Bacillus subtilis Fe-S protein maturation auxiliary factor YitW (yitW)

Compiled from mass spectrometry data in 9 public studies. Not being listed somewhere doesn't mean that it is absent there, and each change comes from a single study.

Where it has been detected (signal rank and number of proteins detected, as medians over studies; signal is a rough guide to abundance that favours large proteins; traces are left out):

- cultured cells; no. 550 of 1700 (5 studies, 270 to 1200)
- spores and germinating cells; no. 520 of 1500 (1 study)
- pellicle biofilm; no. 1100 of 2500 (1 study)
- spores; no. 840 of 1500 (2 studies, 540 to 1100)

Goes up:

- 3% ethanol (60 min) vs untreated, in Bacillus subtilis PY79 wild-type cells: 5.1-fold (n=3)
- 3% ethanol (60 min) vs untreated, in stressosome deletion strain, in Bacillus subtilis PY79 cells with clean deletion of rsbRA-rsbS and all other stressosome components: 7.3-fold (n=3)
- 3% ethanol (60 min) vs untreated, in rsbRA/rsbS stop-codon strain, in Bacillus subtilis PY79 cells with stop codons in rsbRA and rsbS and deletion of other stressosome components: 9.3-fold (n=3)